BMP 38:5

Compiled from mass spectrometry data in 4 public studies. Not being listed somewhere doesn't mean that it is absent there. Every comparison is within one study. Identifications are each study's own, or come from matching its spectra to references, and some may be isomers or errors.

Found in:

• liver (Homo sapiens) — 1 study
• BT-549 cells (Homo sapiens) — 1 study
• entorhinal cortex (Mus musculus) — 1 study
• primary visual cortex (Mus musculus) — 1 study
• heart (Mus musculus) — 1 study

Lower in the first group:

• human BT-549 breast cancer cells; ACSL1 siRNA vs non-targeting siRNA, both with vehicle: 1.6× (n=3)
• liver biopsies from human patients; cirrhosis vs normal liver: 1.8× (n=20)